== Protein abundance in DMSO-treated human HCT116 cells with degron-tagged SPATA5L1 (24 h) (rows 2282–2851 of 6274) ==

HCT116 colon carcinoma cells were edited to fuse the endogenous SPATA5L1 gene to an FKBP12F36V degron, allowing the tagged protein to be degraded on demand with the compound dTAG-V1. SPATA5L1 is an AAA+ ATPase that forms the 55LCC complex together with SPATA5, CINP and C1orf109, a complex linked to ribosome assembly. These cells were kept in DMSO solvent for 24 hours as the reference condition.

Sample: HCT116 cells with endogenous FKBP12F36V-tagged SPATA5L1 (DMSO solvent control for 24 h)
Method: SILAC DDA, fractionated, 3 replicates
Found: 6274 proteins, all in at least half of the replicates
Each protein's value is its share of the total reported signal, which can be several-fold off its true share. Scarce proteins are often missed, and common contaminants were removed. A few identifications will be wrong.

2282. CTR9 | 54 ppm
2283. ZCCHC8 | 54 ppm
2284. FAM98A | 53 ppm
2285. FDFT1 | 53 ppm
2286. TIPRL | 53 ppm
2287. MTX2 | 53 ppm
2288. P3H1 | 53 ppm
2289. CDK9 | 53 ppm
2290. NDUFB6 | 53 ppm
2291. DPF2 | 53 ppm
2292. CUTC | 53 ppm
2293. CSRP1 | 53 ppm
2294. FDX1 | 53 ppm
2295. EIF2B2 | 53 ppm
2296. IMP3 | 53 ppm
2297. SPEN | 53 ppm
2298. FLYWCH2 | 53 ppm
2299. OTUD6B | 53 ppm
2300. PTGR1 | 53 ppm
2301. SRA1 | 53 ppm
2302. MCCC2 | 53 ppm
2303. NPTN | 53 ppm
2304. USP19 | 53 ppm
2305. PLCD3 | 53 ppm
2306. RPUSD2 | 53 ppm
2307. ACSL4 | 53 ppm
2308. SEC63 | 53 ppm
2309. KIF11 | 52 ppm
2310. UCHL3 | 52 ppm
2311. TMX2 | 52 ppm
2312. LSM14A | 52 ppm
2313. CSTF3 | 52 ppm
2314. ATAD1 | 52 ppm
2315. MT2A/MT1X/MT1G | 52 ppm
2316. DCUN1D1 | 52 ppm
2317. SAAL1 | 52 ppm
2318. RAB3GAP1 | 52 ppm
2319. PLOD1 | 52 ppm
2320. MARCKSL1 | 52 ppm
2321. NOP10 | 52 ppm
2322. RCOR1 | 52 ppm
2323. NKRF | 52 ppm
2324. CRNKL1 | 52 ppm
2325. UBQLN2 | 52 ppm
2326. MTPAP | 52 ppm
2327. RIF1 | 52 ppm
2328. WASF2 | 52 ppm
2329. TIMM8A | 52 ppm
2330. MRPL41 | 51 ppm
2331. MRPS17 | 51 ppm
2332. A0A1W2PRB8 (Cofactor required for Sp1 transcriptional activation subunit 6) | 51 ppm
2333. MRPL17 | 51 ppm
2334. PAIP1 | 51 ppm
2335. EHMT2 | 51 ppm
2336. FANCI | 51 ppm
2337. ARHGAP29 | 51 ppm
2338. CD2BP2 | 51 ppm
2339. SAP30BP | 51 ppm
2340. EXOSC5 | 51 ppm
2341. PPIG | 51 ppm
2342. NT5C | 51 ppm
2343. NAPA | 51 ppm
2344. THOC3 | 51 ppm
2345. COIL | 51 ppm
2346. LSS | 51 ppm
2347. RBM34 | 51 ppm
2348. RTN3 | 51 ppm
2349. SH3BGRL | 51 ppm
2350. WDFY1 | 51 ppm
2351. PPP6R1 | 51 ppm
2352. PRIM1 | 51 ppm
2353. COPS7A | 51 ppm
2354. TK1 | 51 ppm
2355. LRWD1 | 50 ppm
2356. YBEY | 50 ppm
2357. SCARB1 | 50 ppm
2358. C9orf78 | 50 ppm
2359. CAMK2D | 50 ppm
2360. ST14 | 50 ppm
2361. SHMT1 | 50 ppm
2362. METTL13 | 50 ppm
2363. PRPSAP1 | 50 ppm
2364. IVD | 50 ppm
2365. ARPC3 | 50 ppm
2366. FAHD2A/FAHD2B | 50 ppm
2367. PTCD1 | 50 ppm
2368. REEP6 | 50 ppm
2369. TFB2M | 50 ppm
2370. MRPL24 | 50 ppm
2371. LUZP1 | 50 ppm
2372. PCYT1A | 50 ppm
2373. COG2 | 50 ppm
2374. CC2D1A | 50 ppm
2375. FAF1 | 50 ppm
2376. PTPA | 49 ppm
2377. CD109 | 49 ppm
2378. CDK4 | 49 ppm
2379. TMED7 | 49 ppm
2380. ADI1 | 49 ppm
2381. ANKRD17 | 49 ppm
2382. PPP1R21 | 49 ppm
2383. SEPTIN8 | 49 ppm
2384. GAMT | 49 ppm
2385. RACGAP1 | 49 ppm
2386. CUX1 | 49 ppm
2387. URB2 | 49 ppm
2388. FAM114A2 | 49 ppm
2389. AAAS | 49 ppm
2390. ARHGEF10 | 49 ppm
2391. TCAF1 | 49 ppm
2392. TIAM1 | 49 ppm
2393. STRN4 | 49 ppm
2394. MAPK14 | 49 ppm
2395. GLRX | 49 ppm
2396. DIDO1 | 49 ppm
2397. ASH2L | 49 ppm
2398. GEMIN4 | 49 ppm
2399. TPBG | 49 ppm
2400. ATP5MG | 49 ppm
2401. AFDN | 49 ppm
2402. UBE3A | 49 ppm
2403. ASCC3 | 49 ppm
2404. MSX2 | 49 ppm
2405. GNL3L | 49 ppm
2406. RABEP1 | 49 ppm
2407. PDCL3 | 49 ppm
2408. YRDC | 49 ppm
2409. MAN2B1 | 48 ppm
2410. CBX8 | 48 ppm
2411. SRGAP2 | 48 ppm
2412. XPNPEP3 | 48 ppm
2413. POLR2C | 48 ppm
2414. EXOC7 | 48 ppm
2415. POLR2L | 48 ppm
2416. SEPHS1 | 48 ppm
2417. CRACD | 48 ppm
2418. MYCBP2 | 48 ppm
2419. NUBP1 | 48 ppm
2420. TMCO1 | 48 ppm
2421. NOL8 | 48 ppm
2422. RTKN | 48 ppm
2423. ERGIC1 | 48 ppm
2424. ARFIP2 | 48 ppm
2425. NAE1 | 48 ppm
2426. GYG1 | 48 ppm
2427. POGZ | 48 ppm
2428. MRPS14 | 48 ppm
2429. HMGCL | 48 ppm
2430. NFXL1 | 48 ppm
2431. LZIC | 48 ppm
2432. TSC22D2 | 48 ppm
2433. CCDC137 | 48 ppm
2434. EXOSC8 | 48 ppm
2435. SNAP29 | 48 ppm
2436. TMEM214 | 48 ppm
2437. NMD3 | 48 ppm
2438. POLD2 | 48 ppm
2439. MIS12 | 48 ppm
2440. BUD23 | 48 ppm
2441. ARGLU1 | 48 ppm
2442. CHCHD2/CHCHD2P9 | 47 ppm
2443. CTCF | 47 ppm
2444. WRNIP1 | 47 ppm
2445. IRS1 | 47 ppm
2446. NHERF2 | 47 ppm
2447. GTF3C1 | 47 ppm
2448. SLK | 47 ppm
2449. POLD1 | 47 ppm
2450. PPP1R14B | 47 ppm
2451. RPP30 | 47 ppm
2452. HM13 | 47 ppm
2453. NDUFS4 | 47 ppm
2454. PTGFRN | 47 ppm
2455. PIH1D1 | 47 ppm
2456. SCAMP2 | 47 ppm
2457. BTAF1 | 47 ppm
2458. DRAP1 | 47 ppm
2459. UBE2T | 47 ppm
2460. ATP6V0A1 | 47 ppm
2461. ADA | 47 ppm
2462. ARHGAP17 | 47 ppm
2463. MXRA7 | 47 ppm
2464. NUDT19 | 47 ppm
2465. ERAL1 | 47 ppm
2466. VDAC3 | 47 ppm
2467. SUGP1 | 47 ppm
2468. CENPV | 46 ppm
2469. CSPG4 | 46 ppm
2470. KITLG | 46 ppm
2471. MAGED2 | 46 ppm
2472. KIFBP | 46 ppm
2473. SSU72 | 46 ppm
2474. POLRMT | 46 ppm
2475. XPO7 | 46 ppm
2476. YY1 | 46 ppm
2477. PURA | 46 ppm
2478. CPS1 | 46 ppm
2479. OSBPL3 | 46 ppm
2480. CSNK1A1 | 46 ppm
2481. IPO11 | 46 ppm
2482. PNPLA6 | 46 ppm
2483. YTHDF1 | 46 ppm
2484. NCBP3 | 46 ppm
2485. EHHADH | 46 ppm
2486. CTSC | 46 ppm
2487. LYRM7 | 46 ppm
2488. PHLDB2 | 46 ppm
2489. TNPO3 | 45 ppm
2490. GBE1 | 45 ppm
2491. DHCR24 | 45 ppm
2492. GNAS | 45 ppm
2493. UBLCP1 | 45 ppm
2494. LAS1L | 45 ppm
2495. UBXN4 | 45 ppm
2496. AMPD2 | 45 ppm
2497. KIFC1 | 45 ppm
2498. GPS1 | 45 ppm
2499. MED1 | 45 ppm
2500. MRPL23 | 45 ppm
2501. CTSA | 45 ppm
2502. NCAPG | 45 ppm
2503. TOX4 | 45 ppm
2504. DHX38 | 45 ppm
2505. FAU | 45 ppm
2506. PAK1 | 45 ppm
2507. EPB41L1 | 45 ppm
2508. COX6B1 | 45 ppm
2509. STK10 | 44 ppm
2510. CDA | 44 ppm
2511. SLC38A2 | 44 ppm
2512. NUDCD3 | 44 ppm
2513. DHX40 | 44 ppm
2514. DDX49 | 44 ppm
2515. ATP5F1EP2/ATP5F1E | 44 ppm
2516. CTDP1 | 44 ppm
2517. PAXBP1 | 44 ppm
2518. NUP188 | 44 ppm
2519. PLAA | 44 ppm
2520. TRMT5 | 44 ppm
2521. GGA1 | 44 ppm
2522. SF3B4 | 44 ppm
2523. HIP1 | 44 ppm
2524. HSP90AA4P | 44 ppm
2525. GOLGA4 | 44 ppm
2526. PLD3 | 44 ppm
2527. AFG2A | 44 ppm
2528. RPL37A | 44 ppm
2529. TMED4 | 44 ppm
2530. ATG4B | 44 ppm
2531. COX20 | 44 ppm
2532. TIMM8B | 44 ppm
2533. RBM27 | 44 ppm
2534. BRK1 | 44 ppm
2535. LTV1 | 44 ppm
2536. PC | 44 ppm
2537. MRPL27 | 44 ppm
2538. NT5C2 | 44 ppm
2539. SQOR | 44 ppm
2540. HMOX1 | 44 ppm
2541. HOOK1 | 44 ppm
2542. PFN2 | 43 ppm
2543. TAF6 | 43 ppm
2544. OXSM | 43 ppm
2545. CHRAC1 | 43 ppm
2546. CEP170 | 43 ppm
2547. EARS2 | 43 ppm
2548. NDUFB5 | 43 ppm
2549. IMP4 | 43 ppm
2550. PARP4 | 43 ppm
2551. INTS6 | 43 ppm
2552. MFF | 43 ppm
2553. POM121C | 43 ppm
2554. TMEM205 | 43 ppm
2555. CSK | 43 ppm
2556. ACBD3 | 43 ppm
2557. GNA13 | 43 ppm
2558. CNPY3 | 43 ppm
2559. DUSP3 | 43 ppm
2560. COG4 | 43 ppm
2561. PDCD4 | 43 ppm
2562. JUNB | 43 ppm
2563. DDX31 | 43 ppm
2564. EMC8 | 43 ppm
2565. HACD3 | 43 ppm
2566. DYNLL1 | 43 ppm
2567. RAC2 | 42 ppm
2568. LIG1 | 42 ppm
2569. IKBIP | 42 ppm
2570. DPP9 | 42 ppm
2571. THUMPD3 | 42 ppm
2572. CCS | 42 ppm
2573. BUB1B | 42 ppm
2574. PPCS | 42 ppm
2575. HELLS | 42 ppm
2576. COG3 | 42 ppm
2577. UQCC2 | 42 ppm
2578. ROCK1 | 42 ppm
2579. ATL2 | 42 ppm
2580. GTF2E2 | 42 ppm
2581. AKAP13 | 42 ppm
2582. RNF214 | 42 ppm
2583. ATP6V1F | 42 ppm
2584. RAB1B | 42 ppm
2585. PCYT2 | 42 ppm
2586. CDK2 | 42 ppm
2587. ERLIN2 | 42 ppm
2588. RPS6KB1 | 42 ppm
2589. TM9SF4 | 42 ppm
2590. EMC1 | 42 ppm
2591. ERCC2 | 42 ppm
2592. YES1 | 42 ppm
2593. SURF4 | 42 ppm
2594. NOL11 | 42 ppm
2595. COQ9 | 42 ppm
2596. PNO1 | 42 ppm
2597. TMEM109 | 42 ppm
2598. PSME3IP1 | 42 ppm
2599. LRRFIP2 | 42 ppm
2600. PEX14 | 42 ppm
2601. SELENOI | 42 ppm
2602. MEPCE | 42 ppm
2603. RSF1 | 42 ppm
2604. KIF23 | 41 ppm
2605. CWC27 | 41 ppm
2606. PPP4C | 41 ppm
2607. CETN2 | 41 ppm
2608. DAP | 41 ppm
2609. CRYZL1 | 41 ppm
2610. REXO2 | 41 ppm
2611. TTC19 | 41 ppm
2612. SYNE2 | 41 ppm
2613. SEC24A | 41 ppm
2614. LSM14B | 41 ppm
2615. AP1M1 | 41 ppm
2616. SSH3 | 41 ppm
2617. CXADR | 41 ppm
2618. WDHD1 | 41 ppm
2619. CRTAP | 41 ppm
2620. ESPN | 41 ppm
2621. PHF6 | 41 ppm
2622. ACTR8 | 41 ppm
2623. PTPN6 | 41 ppm
2624. NIP7 | 41 ppm
2625. ARID4B | 41 ppm
2626. MAP1B | 41 ppm
2627. TGM2 | 41 ppm
2628. GON7 | 41 ppm
2629. ISCA2 | 41 ppm
2630. NUDT1 | 41 ppm
2631. NDUFA2 | 41 ppm
2632. CTH | 41 ppm
2633. HSPBP1 | 41 ppm
2634. MAP2K3 | 41 ppm
2635. GTF2B | 41 ppm
2636. DGLUCY | 41 ppm
2637. WAPL | 41 ppm
2638. ATP6AP1 | 40 ppm
2639. SPOUT1 | 40 ppm
2640. RECQL | 40 ppm
2641. LEO1 | 40 ppm
2642. RPE | 40 ppm
2643. MAIP1 | 40 ppm
2644. ZC3H4 | 40 ppm
2645. NTPCR | 40 ppm
2646. TIMELESS | 40 ppm
2647. PLCG2 | 40 ppm
2648. YTHDF3 | 40 ppm
2649. ARHGEF2 | 40 ppm
2650. BRD4 | 40 ppm
2651. APP | 40 ppm
2652. NDUFB7 | 40 ppm
2653. SEPTIN10 | 40 ppm
2654. MRPL48 | 40 ppm
2655. HSF1 | 40 ppm
2656. GRIPAP1 | 40 ppm
2657. SFSWAP | 40 ppm
2658. NUDT2 | 40 ppm
2659. SACM1L | 40 ppm
2660. RAB5A | 40 ppm
2661. TRMT1L | 39 ppm
2662. FXN | 39 ppm
2663. TRNT1 | 39 ppm
2664. MRPL53 | 39 ppm
2665. PSMF1 | 39 ppm
2666. FKBP15 | 39 ppm
2667. IRF2BP2 | 39 ppm
2668. ADAM10 | 39 ppm
2669. SPCS1 | 39 ppm
2670. NLRP2 | 39 ppm
2671. PTRHD1 | 39 ppm
2672. PBRM1 | 39 ppm
2673. MIA2 | 39 ppm
2674. LPCAT1 | 39 ppm
2675. CUL4A | 39 ppm
2676. GNA11 | 39 ppm
2677. LCLAT1 | 39 ppm
2678. POU2F1/POU2F3/POU2F2 | 39 ppm
2679. WNK1 | 39 ppm
2680. PICALM | 39 ppm
2681. SLC7A1 | 39 ppm
2682. VWA8 | 39 ppm
2683. ATG7 | 39 ppm
2684. HARS2 | 39 ppm
2685. H1-4/H1-3 | 39 ppm
2686. POLE | 38 ppm
2687. MCTS1/MCTS2 | 38 ppm
2688. MED15 | 38 ppm
2689. ELOA | 38 ppm
2690. BNIP1 | 38 ppm
2691. CD276 | 38 ppm
2692. TRIP13 | 38 ppm
2693. SCAF4 | 38 ppm
2694. PEF1 | 38 ppm
2695. CSTF1 | 38 ppm
2696. HTRA2 | 38 ppm
2697. ARHGEF16 | 38 ppm
2698. GRN | 38 ppm
2699. RBM33 | 38 ppm
2700. NAB2 | 38 ppm
2701. NEMF | 38 ppm
2702. UTP3 | 38 ppm
2703. WIZ | 38 ppm
2704. UBE4A | 38 ppm
2705. FBXL18 | 38 ppm
2706. STAMBP | 38 ppm
2707. TRIM47 | 38 ppm
2708. TRIM32 | 38 ppm
2709. PTPRF | 38 ppm
2710. PRKAA1 | 38 ppm
2711. POLR1D | 38 ppm
2712. TNPO2 | 38 ppm
2713. ARMC10 | 38 ppm
2714. MORC3 | 38 ppm
2715. PDLIM2 | 38 ppm
2716. CD59 | 37 ppm
2717. BRI3BP | 37 ppm
2718. RAB3GAP2 | 37 ppm
2719. RPS19BP1 | 37 ppm
2720. SULT1A1/SULT1A2 | 37 ppm
2721. CFL2 | 37 ppm
2722. RBM22 | 37 ppm
2723. BIN1 | 37 ppm
2724. PRNP | 37 ppm
2725. SOAT1 | 37 ppm
2726. POLR1A | 37 ppm
2727. SHC1 | 37 ppm
2728. ASPSCR1 | 37 ppm
2729. POFUT1 | 37 ppm
2730. DOCK5 | 37 ppm
2731. POLR2I | 37 ppm
2732. PPIL3 | 37 ppm
2733. PISD | 37 ppm
2734. UNK | 37 ppm
2735. SLC39A14 | 37 ppm
2736. CARMIL2 | 37 ppm
2737. RPIA | 37 ppm
2738. PPP2R5E | 37 ppm
2739. NOP9 | 37 ppm
2740. COL6A1 | 37 ppm
2741. NUP37 | 37 ppm
2742. AP3M1 | 37 ppm
2743. SRSF4 | 37 ppm
2744. MRPL55 | 37 ppm
2745. OVCA2 | 36 ppm
2746. XRCC4 | 36 ppm
2747. DUSP23 | 36 ppm
2748. DBR1 | 36 ppm
2749. GINS3 | 36 ppm
2750. QRICH1 | 36 ppm
2751. CFDP1 | 36 ppm
2752. UBE2C | 36 ppm
2753. GPD1L | 36 ppm
2754. PALM | 36 ppm
2755. ACY1 | 36 ppm
2756. EHBP1L1 | 36 ppm
2757. MED4 | 36 ppm
2758. DCTN4 | 36 ppm
2759. NDC1 | 36 ppm
2760. GUK1 | 36 ppm
2761. EIF2B3 | 36 ppm
2762. NECAP2 | 36 ppm
2763. NRBP1 | 36 ppm
2764. LARS2 | 36 ppm
2765. MAN2A1 | 36 ppm
2766. C12orf57 | 36 ppm
2767. ADO | 36 ppm
2768. GOLM1 | 36 ppm
2769. HAGH | 36 ppm
2770. SEC62 | 36 ppm
2771. YTHDC1 | 36 ppm
2772. PTBP3 | 36 ppm
2773. SH3PXD2B | 36 ppm
2774. M0QYT0 (RRM domain-containing protein) | 36 ppm
2775. DPH2 | 36 ppm
2776. WAC | 36 ppm
2777. HS1BP3 | 36 ppm
2778. PPIC | 36 ppm
2779. TOR1AIP2 | 36 ppm
2780. THOC1 | 36 ppm
2781. CD33 | 36 ppm
2782. CMSS1 | 36 ppm
2783. RAB13 | 36 ppm
2784. ATP6AP2 | 36 ppm
2785. LAMC1 | 36 ppm
2786. CASK | 35 ppm
2787. ZNF185 | 35 ppm
2788. DIMT1 | 35 ppm
2789. TACC1 | 35 ppm
2790. TIMM10 | 35 ppm
2791. EIF2B4 | 35 ppm
2792. SLC27A4 | 35 ppm
2793. PELO | 35 ppm
2794. PWP1 | 35 ppm
2795. ABI2 | 35 ppm
2796. ALKBH5 | 35 ppm
2797. QTRT1 | 35 ppm
2798. PPT1 | 35 ppm
2799. CSNK1D | 35 ppm
2800. LANCL1 | 35 ppm
2801. RPL7L1 | 35 ppm
2802. SNAPIN | 35 ppm
2803. TAF9 | 35 ppm
2804. TFB1M | 35 ppm
2805. SNX27 | 35 ppm
2806. PKN2 | 35 ppm
2807. STK3 | 35 ppm
2808. BIN3 | 35 ppm
2809. CHD8 | 35 ppm
2810. NDRG3 | 35 ppm
2811. MRPS18A | 35 ppm
2812. TMED5 | 35 ppm
2813. TOP2B | 35 ppm
2814. STT3B | 35 ppm
2815. CPSF4 | 35 ppm
2816. CACTIN | 35 ppm
2817. POSTN | 35 ppm
2818. TMED2 | 35 ppm
2819. SH2D4A | 34 ppm
2820. RBP7 | 34 ppm
2821. TONSL | 34 ppm
2822. AKAP3 | 34 ppm
2823. LARP7 | 34 ppm
2824. MRPL30 | 34 ppm
2825. EIF2D | 34 ppm
2826. UNC119B | 34 ppm
2827. SLC44A2 | 34 ppm
2828. GPATCH4 | 34 ppm
2829. COQ8A | 34 ppm
2830. LIMS1 | 34 ppm
2831. GMPPA | 34 ppm
2832. ACADS | 34 ppm
2833. UBL5 | 34 ppm
2834. SYNJ2BP-COX16 | 34 ppm
2835. GATC | 34 ppm
2836. TRAPPC2L | 34 ppm
2837. TRPM4 | 34 ppm
2838. IDH3G | 34 ppm
2839. NCBP2 | 34 ppm
2840. YJU2 | 34 ppm
2841. MTHFS | 34 ppm
2842. GTF3C5 | 34 ppm
2843. FLOT2 | 34 ppm
2844. DHX29 | 34 ppm
2845. ATP1B1 | 34 ppm
2846. TSEN34 | 34 ppm
2847. NOA1 | 34 ppm
2848. SLMAP | 34 ppm
2849. NOL3 | 34 ppm
2850. HIF1AN | 34 ppm
2851. DHCR7 | 34 ppm